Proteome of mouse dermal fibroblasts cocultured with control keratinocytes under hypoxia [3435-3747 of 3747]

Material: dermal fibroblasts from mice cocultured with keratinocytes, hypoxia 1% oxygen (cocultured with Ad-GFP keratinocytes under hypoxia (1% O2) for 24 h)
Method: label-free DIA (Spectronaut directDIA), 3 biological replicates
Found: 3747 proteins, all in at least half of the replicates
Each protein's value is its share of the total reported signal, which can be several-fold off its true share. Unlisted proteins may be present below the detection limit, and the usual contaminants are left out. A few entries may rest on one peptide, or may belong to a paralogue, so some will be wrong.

Smpd2 (Sphingomyelin phosphodiesterase 2): 9.2 ppm; Ctcf (Transcriptional repressor CTCF): 9.2 ppm; Hbs1l (HBS1-like protein): 9.2 ppm; Ints4 (Integrator complex subunit 4): 9.2 ppm; Mrrf (Ribosome-recycling factor, mitochondrial): 9.2 ppm; Ciao1 (Probable cytosolic iron-sulfur protein assembly protein CIAO1): 9.1 ppm; Pet100 (Protein PET100 homolog, mitochondrial): 9.1 ppm; Il1rn (Interleukin-1 receptor antagonist protein): 9.1 ppm; Tfpi2 (Tissue factor pathway inhibitor 2): 9.1 ppm; Lrrc8a (Volume-regulated anion channel subunit LRRC8A): 9.1 ppm; Stx17 (Syntaxin-17): 9.1 ppm; Dnajc7 (DnaJ homolog subfamily C member 7): 9 ppm; Mrpl32 (Large ribosomal subunit protein bL32m): 9 ppm; R3hcc1 (R3H and coiled-coil domain-containing protein 1): 9 ppm.
Pik3c2a (Phosphatidylinositol 4-phosphate 3-kinase C2 domain-containing subunit alpha): 9 ppm; Cnot10 (CCR4-NOT transcription complex subunit 10): 9 ppm; Anapc5 (Anaphase-promoting complex subunit 5): 8.9 ppm; Ddx56 (Probable ATP-dependent RNA helicase DDX56): 8.9 ppm; Vps45 (Vacuolar protein sorting-associated protein 45): 8.9 ppm; Phf6 (PHD finger protein 6): 8.9 ppm; Saysd1 (SAYSvFN domain-containing protein 1): 8.9 ppm; Wdr12 (Ribosome biogenesis protein WDR12): 8.9 ppm, seen in 2 of 3; Tomm7 (Mitochondrial import receptor subunit TOM7 homolog): 8.8 ppm; Fuca1 (Tissue alpha-L-fucosidase): 8.8 ppm; Agap1/Agap3 (Arf-GAP with GTPase, ANK repeat and PH domain-containing protein 1): 8.8 ppm; Leprotl1 (Leptin receptor overlapping transcript-like 1): 8.8 ppm; Cd40 (Tumor necrosis factor receptor superfamily member 5): 8.7 ppm; Slc11a2 (Natural resistance-associated macrophage protein 2): 8.7 ppm.
Flad1 (FAD synthase): 8.7 ppm; Mepce (7SK snRNA methylphosphate capping enzyme): 8.7 ppm; Ankle2 (Ankyrin repeat and LEM domain-containing protein 2): 8.6 ppm; Cops7b (COP9 signalosome complex subunit 7b): 8.6 ppm; Tdrd3 (Tudor domain-containing protein 3): 8.6 ppm; Cnot11 (CCR4-NOT transcription complex subunit 11): 8.6 ppm; Ccdc91 (Coiled-coil domain-containing protein 91): 8.6 ppm; Gas6 (Growth arrest-specific protein 6): 8.6 ppm; Ankzf1 (tRNA endonuclease ANKZF1): 8.6 ppm; Inhba (Inhibin beta A chain): 8.6 ppm; Nosip (Nitric oxide synthase-interacting protein): 8.6 ppm; Prkab2 (5'-AMP-activated protein kinase subunit beta-2): 8.6 ppm; Srek1 (Splicing regulatory glutamine/lysine-rich protein 1): 8.6 ppm; Wdr48 (WD repeat-containing protein 48): 8.6 ppm.
Vwa1 (von Willebrand factor A domain-containing protein 1): 8.6 ppm; Plxna1 (Plexin-A1): 8.5 ppm; Lypd3 (Ly6/PLAUR domain-containing protein 3): 8.4 ppm; Eipr1 (EARP and GARP complex-interacting protein 1): 8.4 ppm; Qsox2 (Sulfhydryl oxidase 2): 8.4 ppm; Reck (Reversion-inducing cysteine-rich protein with Kazal motifs): 8.4 ppm; Lama2 (Laminin subunit alpha-2): 8.3 ppm; Nhsl3 (NHS-like protein 3): 8.3 ppm; Rgs12 (Regulator of G-protein signaling 12): 8.3 ppm; Rnf40 (E3 ubiquitin-protein ligase BRE1B): 8.3 ppm; Runx1 (Runt-related transcription factor 1): 8.3 ppm; Ifrd1 (Interferon-related developmental regulator 1): 8.3 ppm; Ldlr (Low-density lipoprotein receptor): 8.2 ppm; Atrx (Transcriptional regulator ATRX): 8.2 ppm.
Cryzl1 (Quinone oxidoreductase-like protein 1): 8.2 ppm; Gripap1 (GRIP1-associated protein 1): 8.2 ppm; Cdh2 (Cadherin-2): 8.2 ppm; Col15a1 (Collagen alpha-1(XV) chain): 8.2 ppm; Adam24 (Disintegrin and metalloproteinase domain-containing protein 24): 8.2 ppm; Prmt3 (Protein arginine N-methyltransferase 3): 8.1 ppm; Gtf2b (Transcription initiation factor IIB): 8.1 ppm; Dus3l (tRNA-dihydrouridine(47) synthase [NAD(P)(+)]-like): 8.1 ppm; Vps37a (Vacuolar protein sorting-associated protein 37A): 8.1 ppm; Frmd6 (FERM domain-containing protein 6): 8 ppm; Dock4 (Dedicator of cytokinesis protein 4): 8 ppm; Ppp4r2 (Serine/threonine-protein phosphatase 4 regulatory subunit 2): 8 ppm; Ehbp1 (EH domain-binding protein 1): 8 ppm; Khdc4 (KH homology domain-containing protein 4): 8 ppm.
Ddx20 (Probable ATP-dependent RNA helicase DDX20): 8 ppm; Irgq (Immunity-related GTPase family Q protein): 7.9 ppm; Scyl2 (SCY1-like protein 2): 7.9 ppm; Pdzrn3 (E3 ubiquitin-protein ligase PDZRN3): 7.9 ppm; Nmt2 (Glycylpeptide N-tetradecanoyltransferase 2): 7.9 ppm; Ubl4a (Ubiquitin-like protein 4A): 7.9 ppm; Eef2k (Eukaryotic elongation factor 2 kinase): 7.9 ppm; Gtf3c5 (General transcription factor 3C polypeptide 5): 7.9 ppm; Adck1 (AarF domain-containing protein kinase 1): 7.9 ppm; Smim1 (Small integral membrane protein 1): 7.9 ppm; Bcl9l (B-cell CLL/lymphoma 9-like protein): 7.8 ppm; Mrtfb (Myocardin-related transcription factor B): 7.8 ppm; Ccdc88a (Girdin): 7.8 ppm; Dym (Dymeclin): 7.7 ppm.
Aplf (Aprataxin and PNK-like factor): 7.7 ppm; Qtrt1 (Queuine tRNA-ribosyltransferase catalytic subunit 1): 7.7 ppm; Irak4 (Interleukin-1 receptor-associated kinase 4): 7.7 ppm; Zc3h14 (Zinc finger CCCH domain-containing protein 14): 7.7 ppm; Focad (Focadhesin): 7.6 ppm; Ncbp2 (Nuclear cap-binding protein subunit 2): 7.6 ppm; Ints12 (Integrator complex subunit 12): 7.6 ppm; Sin3a (Paired amphipathic helix protein Sin3a): 7.5 ppm; Rabep1 (Rab GTPase-binding effector protein 1): 7.5 ppm; Fbxo3 (F-box only protein 3): 7.5 ppm; Isg20l2 (Interferon-stimulated 20 kDa exonuclease-like 2): 7.5 ppm; Nop14 (Nucleolar protein 14): 7.4 ppm; Tbc1d17 (TBC1 domain family member 17): 7.4 ppm; Mrps26 (Small ribosomal subunit protein mS26): 7.4 ppm.
Itga3 (Integrin alpha-3): 7.4 ppm; Zfand2b (AN1-type zinc finger protein 2B): 7.3 ppm; Pkp1 (Plakophilin-1): 7.3 ppm; Rhoj (Rho-related GTP-binding protein RhoJ): 7.3 ppm; Smad4 (Mothers against decapentaplegic homolog 4): 7.3 ppm; Bcar1 (Breast cancer anti-estrogen resistance protein 1): 7.2 ppm; Ube4a (Ubiquitin conjugation factor E4 A): 7.2 ppm; Pbrm1 (Protein polybromo-1): 7.2 ppm; Efr3a (Protein EFR3 homolog A): 7.2 ppm; Sbf1 (Myotubularin-related protein 5): 7.1 ppm; Echdc2 (Enoyl-CoA hydratase domain-containing protein 2, mitochondrial): 7.1 ppm; Vps33b (Vacuolar protein sorting-associated protein 33B): 7.1 ppm; Zzef1 (Zinc finger ZZ-type and EF-hand domain-containing protein 1): 7.1 ppm; Prpf38a (Pre-mRNA-splicing factor 38A): 7.1 ppm.
Lpgat1 (Acyl-CoA:lysophosphatidylglycerol acyltransferase 1): 7 ppm; Ltbp3 (Latent-transforming growth factor beta-binding protein 3): 7 ppm; Igfbp5 (Insulin-like growth factor-binding protein 5): 6.9 ppm; Cnot8 (CCR4-NOT transcription complex subunit 8): 6.9 ppm; Rnf214 (RING finger protein 214): 6.9 ppm; Ccm2 (Cerebral cavernous malformations protein 2 homolog): 6.9 ppm; Ddx47 (Probable ATP-dependent RNA helicase DDX47): 6.8 ppm; Kif3b (Kinesin-like protein KIF3B): 6.8 ppm; Mrps7 (Small ribosomal subunit protein uS7m): 6.8 ppm; Mrpl40 (Large ribosomal subunit protein mL40): 6.8 ppm; Itpk1 (Inositol-tetrakisphosphate 1-kinase): 6.8 ppm; Ascc3 (Activating signal cointegrator 1 complex subunit 3): 6.7 ppm; Slc41a3 (Solute carrier family 41 member 3): 6.7 ppm; Akap9 (A-kinase anchor protein 9): 6.6 ppm.
Jmjd6 (Bifunctional arginine demethylase and lysyl-hydroxylase JMJD6): 6.6 ppm; Mark2 (Serine/threonine-protein kinase MARK2): 6.6 ppm; Heatr6 (HEAT repeat-containing protein 6): 6.6 ppm; Znf143 (Zinc finger protein 143): 6.6 ppm; Ppp2r5a (Serine/threonine-protein phosphatase 2A 56 kDa regulatory subunit alpha isoform): 6.5 ppm; Jcad (Junctional cadherin 5-associated protein): 6.5 ppm; Kntc1 (Kinetochore-associated protein 1): 6.5 ppm; Larp7 (La-related protein 7): 6.5 ppm; Ptbp2 (Polypyrimidine tract-binding protein 2): 6.4 ppm; Megf6 (Multiple epidermal growth factor-like domains protein 6): 6.4 ppm; Eefsec (Selenocysteine-specific elongation factor): 6.4 ppm; Pcyt2 (Ethanolamine-phosphate cytidylyltransferase): 6.3 ppm; Cend1 (Cell cycle exit and neuronal differentiation protein 1): 6.3 ppm; Ubr5 (E3 ubiquitin-protein ligase UBR5): 6.3 ppm.
Hmbs (Porphobilinogen deaminase): 6.2 ppm; Ccdc102a (Coiled-coil domain-containing protein 102A): 6.2 ppm; Rabepk (Rab9 effector protein with kelch motifs): 6.2 ppm; Cobll1 (Cordon-bleu protein-like 1): 6.2 ppm; Tbcc (Tubulin-specific chaperone C): 6.2 ppm; Rbsn (Rabenosyn-5): 6.2 ppm; Wwp2 (NEDD4-like E3 ubiquitin-protein ligase WWP2): 6.2 ppm; Riok1 (Serine/threonine-protein kinase RIO1): 6.1 ppm; Ppp3cb (Serine/threonine-protein phosphatase 2B catalytic subunit beta isoform): 6.1 ppm; Slc25a51 (Mitochondrial nicotinamide adenine dinucleotide transporter SLC25A51): 6.1 ppm; Fmn1 (Formin-1): 6 ppm; Abcf3 (ATP-binding cassette sub-family F member 3): 5.9 ppm; Helz2 (3'-5' exoribonuclease HELZ2): 5.9 ppm; Cnnm4 (Metal transporter CNNM4): 5.9 ppm.
Cluh (Clustered mitochondria protein homolog): 5.9 ppm; Sestd1 (SEC14 domain and spectrin repeat-containing protein 1): 5.9 ppm; Pde4d (3',5'-cyclic-AMP phosphodiesterase 4D): 5.9 ppm; Tead1 (Transcriptional enhancer factor TEF-1): 5.9 ppm; Tnrc6b (Trinucleotide repeat-containing gene 6B protein): 5.8 ppm; Fhip1b (FHF complex subunit HOOK-interacting protein 1B): 5.8 ppm; Tmem120a (Transmembrane protein 120A): 5.8 ppm; Mthfs (5-formyltetrahydrofolate cyclo-ligase): 5.8 ppm; Prr12 (Proline-rich protein 12): 5.8 ppm; Zswim8 (Zinc finger SWIM domain-containing protein 8): 5.7 ppm; Tubgcp3 (Gamma-tubulin complex component 3): 5.7 ppm; Aqr (RNA helicase aquarius): 5.7 ppm; Sh2b1 (SH2B adapter protein 1): 5.7 ppm; Prepl (Prolyl endopeptidase-like): 5.7 ppm.
Wdtc1 (WD and tetratricopeptide repeats protein 1): 5.7 ppm; Wdr7 (WD repeat-containing protein 7): 5.7 ppm; Pnisr (Arginine/serine-rich protein PNISR): 5.7 ppm; Aatf (Protein AATF): 5.6 ppm; Slc4a7 (Sodium bicarbonate cotransporter 3): 5.6 ppm; Dolpp1 (Dolichyldiphosphatase 1): 5.6 ppm; Dhx57 (Putative ATP-dependent RNA helicase DHX57): 5.6 ppm; Syap1 (Synapse-associated protein 1): 5.6 ppm; Srgap2 (SLIT-ROBO Rho GTPase-activating protein 2): 5.5 ppm; Mark3 (MAP/microtubule affinity-regulating kinase 3): 5.5 ppm; Arrdc1 (Arrestin domain-containing protein 1): 5.5 ppm; Syne1 (Nesprin-1): 5.5 ppm; Tmx2 (Thioredoxin-related transmembrane protein 2): 5.4 ppm; Fmo1 (Flavin-containing monooxygenase 1): 5.4 ppm.
Rit1 (GTP-binding protein Rit1): 5.4 ppm; Naa40 (N-alpha-acetyltransferase 40): 5.3 ppm; Kdm3b (Lysine-specific demethylase 3B): 5.3 ppm; Mrpl48 (Large ribosomal subunit protein mL48): 5.3 ppm; Bod1l (Biorientation of chromosomes in cell division protein 1-like 1): 5.3 ppm; Cdkn2a (Tumor suppressor ARF): 5.3 ppm; Pdcd4 (Programmed cell death protein 4): 5.3 ppm; Sp3 (Transcription factor Sp3): 5.2 ppm; Pik3r1 (Phosphatidylinositol 3-kinase regulatory subunit alpha): 5.2 ppm; Mmp3 (Stromelysin-1): 5.2 ppm; Arhgef5 (Rho guanine nucleotide exchange factor 5): 5.1 ppm; Rpain (RPA-interacting protein): 5.1 ppm; Fam177a1 (Protein FAM177A1): 5.1 ppm; Lmo4 (LIM domain transcription factor LMO4): 5.1 ppm.
Nenf (Neudesin): 5.1 ppm; Vps52 (Vacuolar protein sorting-associated protein 52 homolog): 5.1 ppm; Rps6kb2 (Ribosomal protein S6 kinase beta-2): 5.1 ppm; Kifap3 (Kinesin-associated protein 3): 5.1 ppm; Q8VE95 (UPF0598 protein C8orf82 homolog): 5 ppm; Bltp3b (Bridge-like lipid transfer protein family member 3B): 5 ppm; Slc30a5 (Proton-coupled zinc antiporter SLC30A5): 5 ppm; Homer3 (Homer protein homolog 3): 4.9 ppm; Nhej1 (Non-homologous end-joining factor 1): 4.9 ppm; Ror2 (Tyrosine-protein kinase transmembrane receptor ROR2): 4.9 ppm; Arhgap21 (Rho GTPase-activating protein 21): 4.9 ppm; Znf598 (E3 ubiquitin-protein ligase ZNF598): 4.9 ppm; Snx14 (Sorting nexin-14): 4.8 ppm; Cep170b (Centrosomal protein of 170 kDa protein B): 4.8 ppm.
Sars2 (Serine--tRNA ligase, mitochondrial): 4.8 ppm; Ap4e1 (AP-4 complex subunit epsilon-1): 4.7 ppm; Slc30a4 (Probable proton-coupled zinc antiporter SLC30A4): 4.7 ppm; Pip5k1a (Phosphatidylinositol 4-phosphate 5-kinase type-1 alpha): 4.7 ppm; Zcchc24 (Zinc finger CCHC domain-containing protein 24): 4.7 ppm; Acad10 (Acyl-CoA dehydrogenase family member 10): 4.7 ppm; Setd1a (Histone-lysine N-methyltransferase SETD1A): 4.6 ppm; Zeb2 (Zinc finger E-box-binding homeobox 2): 4.6 ppm; Tox4 (TOX high mobility group box family member 4): 4.6 ppm; Oxnad1 (Oxidoreductase NAD-binding domain-containing protein 1): 4.6 ppm; Plekhg2 (Pleckstrin homology domain-containing family G member 2): 4.6 ppm; Steap4 (Metalloreductase STEAP4): 4.5 ppm, seen in 2 of 3; Abca1 (Phospholipid-transporting ATPase ABCA1): 4.5 ppm; Ptk2b (Protein-tyrosine kinase 2-beta): 4.5 ppm.
Mrps15 (Small ribosomal subunit protein uS15m): 4.5 ppm; Mief1 (Mitochondrial dynamics protein MID51): 4.5 ppm; Ddx24 (ATP-dependent RNA helicase DDX24): 4.4 ppm; Arhgap5 (Rho GTPase-activating protein 5): 4.4 ppm; Nr3c1 (Glucocorticoid receptor): 4.4 ppm; Kcmf1 (E3 ubiquitin-protein ligase KCMF1): 4.4 ppm; Enpp1 (Ectonucleotide pyrophosphatase/phosphodiesterase family member 1): 4.3 ppm; Mlycd (Malonyl-CoA decarboxylase, mitochondrial): 4.3 ppm; Bad (Bcl2-associated agonist of cell death): 4.3 ppm; Arfgef1 (Brefeldin A-inhibited guanine nucleotide-exchange protein 1): 4.3 ppm; Rsrc2 (Arginine/serine-rich coiled-coil protein 2): 4.3 ppm; Spryd7 (SPRY domain-containing protein 7): 4.3 ppm; Znf652 (Zinc finger protein 652): 4.3 ppm; Lrrk2 (Leucine-rich repeat serine/threonine-protein kinase 2): 4.2 ppm.
Chst12 (Carbohydrate sulfotransferase 12): 4.2 ppm; Ccdc8 (Coiled-coil domain-containing protein 8 homolog): 4.2 ppm; Scaf1 (Splicing factor, arginine/serine-rich 19): 4.2 ppm; Fam136a (Protein FAM136A): 4.1 ppm; Mrpl30 (Large ribosomal subunit protein uL30m): 4 ppm; Pdcl (Phosducin-like protein): 4 ppm; Myo19 (Unconventional myosin-XIX): 3.9 ppm; Mtor (Serine/threonine-protein kinase mTOR): 3.9 ppm; Tbl1x (F-box-like/WD repeat-containing protein TBL1X): 3.9 ppm; Grk6/Grk5 (G protein-coupled receptor kinase 6): 3.7 ppm; Rars2 (Probable arginine--tRNA ligase, mitochondrial): 3.7 ppm; Trim24 (Transcription intermediary factor 1-alpha): 3.7 ppm; Mapkap1 (Target of rapamycin complex 2 subunit MAPKAP1): 3.7 ppm, seen in 2 of 3; Cilp (Cartilage intermediate layer protein 1): 3.6 ppm.
Steap1 (STEAP1 protein): 3.6 ppm; Med24 (Mediator of RNA polymerase II transcription subunit 24): 3.6 ppm; Rb1cc1 (RB1-inducible coiled-coil protein 1): 3.6 ppm; Trim41 (E3 ubiquitin-protein ligase TRIM41): 3.5 ppm; Zer1 (Protein zer-1 homolog): 3.4 ppm; Tspan7 (Tetraspanin-7): 3.4 ppm; Arln (Sarcoplasmic/endoplasmic reticulum calcium ATPase regulator ARLN): 3.4 ppm; Utp20 (Small subunit processome component 20 homolog): 3.4 ppm; Kdm4b (Lysine-specific demethylase 4B): 3.4 ppm; Tacc1 (Transforming acidic coiled-coil-containing protein 1): 3.3 ppm; Mrpl23 (Large ribosomal subunit protein uL23m): 3.3 ppm; Def6 (Differentially expressed in FDCP 6): 3.2 ppm; Smarcad1 (SWI/SNF-related matrix-associated actin-dependent regulator of chromatin subfamily A containing DEAD/H box 1): 3.2 ppm; Pbx1 (Pre-B-cell leukemia transcription factor 1): 3.1 ppm.
Mcl1 (Induced myeloid leukemia cell differentiation protein Mcl-1 homolog): 3.1 ppm; Ncoa3 (Nuclear receptor coactivator 3): 3.1 ppm; Rbmx2 (RNA-binding motif protein, X-linked 2): 3.1 ppm; Cdk12 (Cyclin-dependent kinase 12): 3 ppm; Htatsf1 (17S U2 SnRNP complex component HTATSF1): 3 ppm; Chmp7 (Charged multivesicular body protein 7): 2.9 ppm; Rnf146 (E3 ubiquitin-protein ligase RNF146): 2.9 ppm; Aven (Cell death regulator Aven): 2.9 ppm; Hira (Protein HIRA): 2.9 ppm; Hdac4 (Histone deacetylase 4): 2.9 ppm; Kdm4a (Lysine-specific demethylase 4A): 2.9 ppm; Jag1 (Protein jagged-1): 2.8 ppm; Tmem259 (Membralin): 2.8 ppm; Golph3l (Golgi phosphoprotein 3-like): 2.6 ppm.
Nktr (NK-tumor recognition protein): 2.5 ppm; Fam83h (Protein FAM83H): 2.5 ppm; Ints9 (Integrator complex subunit 9): 2.5 ppm; Nubp1 (Cytosolic Fe-S cluster assembly factor NUBP1): 2.5 ppm; Tmem38b (Trimeric intracellular cation channel type B): 2.5 ppm; Bscl2 (Seipin): 2.5 ppm; Dvl1 (Segment polarity protein dishevelled homolog DVL-1): 2.4 ppm; Chuk (Inhibitor of nuclear factor kappa-B kinase subunit alpha): 2.4 ppm; Tmem209 (Transmembrane protein 209): 2.4 ppm; Col17a1 (Collagen alpha-1(XVII) chain): 2.4 ppm; Nos2 (Nitric oxide synthase, inducible): 2.4 ppm, seen in 2 of 3; Ep400 (E1A-binding protein p400): 2.4 ppm; Yaf2 (YY1-associated factor 2): 2.3 ppm; Kdm5a (Lysine-specific demethylase 5A): 2.3 ppm.
Prkag2 (5'-AMP-activated protein kinase subunit gamma-2): 2.3 ppm; Zyg11b (Protein zyg-11 homolog B): 2.3 ppm; Pex16 (Peroxisomal membrane protein PEX16): 2 ppm; Aasdhppt (L-aminoadipate-semialdehyde dehydrogenase-phosphopantetheinyl transferase): 2 ppm; Scarf2 (Scavenger receptor class F member 2): 2 ppm; Gask1b (Golgi-associated kinase 1B): 2 ppm; Clpx (ATP-dependent clpX-like chaperone, mitochondrial): 1.7 ppm; Sod3 (Extracellular superoxide dismutase [Cu-Zn]): 1.7 ppm; Pde2a (cGMP-dependent 3',5'-cyclic phosphodiesterase): 1.7 ppm, seen in 2 of 3; Pald1 (Paladin): 1.6 ppm; Fbh1 (F-box DNA helicase 1): 1.6 ppm; Htt (Huntingtin): 1.6 ppm; Abat (4-aminobutyrate aminotransferase, mitochondrial): 1.5 ppm; Adcy6 (Adenylate cyclase type 6): 1.5 ppm, seen in 2 of 3.
Dtnb (Dystrobrevin beta): 1.2 ppm; Pex26 (Peroxisome assembly protein 26): 1.1 ppm; Maz (Myc-associated zinc finger protein): 1 ppm; Arhgap31 (Rho GTPase-activating protein 31): 0.83 ppm; Synm (Synemin): 0.5 ppm.